# Dbf4 (Protein DBF4 homolog A), Mus musculus

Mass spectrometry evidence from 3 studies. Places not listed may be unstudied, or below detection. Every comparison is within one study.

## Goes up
* mouse embryonic stem cells (E14TG2a) differentiated towards epiblast-like cells; 6 h of epiblast-like cell induction vs untreated: 11-fold (n=4)
* mouse embryonic stem cells (E14TG2a) differentiated towards epiblast-like cells; 24 h of epiblast-like cell induction vs untreated: 4.6-fold (n=4)
* mouse embryonic stem cells (E14TG2a) differentiated towards epiblast-like cells; 48 h of epiblast-like cell induction vs untreated: 3.7-fold (n=4)
* mouse embryonic stem cells (E14TG2a) differentiated towards epiblast-like cells; 72 h of epiblast-like cell induction vs untreated: 4.5-fold (n=4)

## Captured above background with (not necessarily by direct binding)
* antibody-guided proximity-labeling pull-downs from mouse RAW264.7 macrophage cells; SSBP1 antibody vs PABPC1 antibody: 2.6-fold (n=3)

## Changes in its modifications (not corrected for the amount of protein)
* S396 phosphorylation (Q9QZ41): Erk1-knockout, Erk2-null mouse embryonic stem cells expressing analogue-sensitive Erk2 Q103A and inducible cRAF-ErT2; 1-NM-PP1 vs DMSO pretreatment, both with 4OHT induction: 1.4-fold higher (n=3)